# Mus musculus Hace1 – E3 ubiquitin-protein ligase HACE1

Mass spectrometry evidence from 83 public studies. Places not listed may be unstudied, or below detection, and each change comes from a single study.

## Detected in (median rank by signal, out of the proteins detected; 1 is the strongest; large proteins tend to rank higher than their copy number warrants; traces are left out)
- IMG microglial cells: #740 of 8100 (1 study)
- reticulocytes: #1300 of 2500 (1 study)
- Hepa 1-6 cells: #2500 of 7800 (1 study)
- mini-oocytes: #2200 of 6000 (1 study)
- midbrain: #2100 of 5100 (1 study)
- nucleus accumbens: #2300 of 5400 (1 study)
- NSC-34 cells: #2600 of 6300 (1 study)
- round spermatids: #2800 of 7000 (1 study)
- anterior presomitic mesoderm: #2900 of 7500 (1 study)
- somites: #3200 of 7500 (1 study)
- spermatocytes: #3200 of 7000 (1 study)
- posterior presomitic mesoderm: #3400 of 7400 (1 study)
- blood myeloid cells: #3100 of 6000 (1 study)
- thalamus: #3800 of 8800 (1 study)
- cortex: #2700 of 4200 (3 studies, 1500 to 3100)
- natural killer cells: #2900 of 4600 (1 study)
- brain: #3300 of 6100 (21 studies, middle half 2600 to 3900)
- cerebral cortex: #3600 of 6800 (5 studies, 2900 to 4200)
- retina: #3700 of 7300 (1 study)
- preosteoclasts: #3300 of 5600 (1 study)
- striatum: #3600 of 6500 (5 studies, 1700 to 4800)
- prefrontal cortex: #3300 of 5600 (4 studies, 2800 to 3800)
- hippocampus: #3500 of 5900 (12 studies, middle half 3000 to 3800)
- kidney glomerulus: #4300 of 8800 (1 study)
- spermatogonia: #4000 of 7300 (1 study)
- glomeruli: #4800 of 9700 (1 study)
- B cells: #4300 of 7200 (2 studies, 4000 to 4600)
- cortical astrocytes: #4100 of 6500 (1 study)
- dorsal root ganglion: #5000 of 8800 (2 studies, 4900 to 5000)
- lung: #5200 of 9100 (3 studies, 4900 to 6200)
- testis: #4800 of 7800 (4 studies, 2900 to 5600)
- primary neurons: #5500 of 9200 (1 study)
- podocytes: #5100 of 7400 (1 study)
- kidney: #6100 of 11000 (1 study)
- spleen: #5600 of 8600 (2 studies, 5500 to 5600)
- thoracic aorta: #5300 of 7900 (1 study)
- liver: #6200 of 11000 (1 study)
- pancreatic islets: #5600 of 8500 (2 studies, 5500 to 5800)

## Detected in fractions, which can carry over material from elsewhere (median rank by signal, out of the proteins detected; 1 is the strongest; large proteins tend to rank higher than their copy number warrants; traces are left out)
- cerebral cortex, cytosol: #2400 of 8200 (1 study)

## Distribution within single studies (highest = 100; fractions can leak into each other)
- brain 100, kidney 36, liver 34
- dorsal spinal cord 100, dorsal root ganglion 56, paw skin 24, sciatic nerve 19

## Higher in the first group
- 4 weeks vs 1 week of age [brain of C57BL/6J mice]: 4.4x (n=9)
- 50 nM rapamycin (40 h) vs DMSO in Elp3 knockout cells [mouse EPP2 pancreatic cancer cells with doxycycline-induced Cas9]: 1.8x (n=5)
- IgE and IL-33 vs untreated [cultured primary mouse mast cells]: 2.1x (n=4)
- IgE, IL-4 and IL-33 vs untreated [cultured primary mouse mast cells]: 2x (n=4)

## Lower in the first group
- activated vs naive [primary B cells from mouse lymph nodes]: 4.8x (n=3)
- LPS and IL-4 (24 h) vs naive [CD19+ B cells sorted from lymph nodes of adult C57BL/6 mice]: 13x (n=3)
- anti-CD40 + IL-4 (40 h) vs naive [B cells purified from lymph nodes of adult C57BL/6 mice]: 5.6x (n=3)
- anti-IgM (40 h) vs naive [B cells purified from lymph nodes of adult C57BL/6 mice]: 6.6x (n=3)
- anti-IgM + anti-CD40 (40 h) vs naive [B cells purified from lymph nodes of adult C57BL/6 mice]: 7.4x (n=3)
- anti-IgM + anti-CD40 + IL-4 (40 h) vs naive [B cells purified from lymph nodes of adult C57BL/6 mice]: 13x (n=3)
- anti-IgM + IL-4 (40 h) vs naive [B cells purified from lymph nodes of adult C57BL/6 mice]: 8x (n=3)
- CD3/CD28 stimulation for 48 h vs not stimulated, Foxk1 knockout [CD8+ T cells from wild-type mice]: 1.7x (n=4)
- imiquimod with vehicle gel vs vehicle gel only [back skin of adult mice]: 1.7x (n=6)
- cold (5 °C) vs thermoneutral (30 °C), 3 weeks [subcutaneous white adipose tissue of male C57BL/6J mice]: 1.7x (n=5)

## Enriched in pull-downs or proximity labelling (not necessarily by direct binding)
- anti-α1 IP vs anti-Gria2/3 control IP [immunoprecipitates from mouse hippocampus extract]: 2.2x (n=4)

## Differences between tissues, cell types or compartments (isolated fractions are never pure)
- cerebellum vs frontal cortex [Mus musculus]: 1.9x lower (n=8)
- dorsal spinal cord vs dorsal root ganglia [Mus musculus]: 1.8x higher (n=6)
- kidney vs brain [Mus musculus]: 2.9x lower (n=2)
- liver vs brain [Mus musculus]: 2.9x lower (n=2)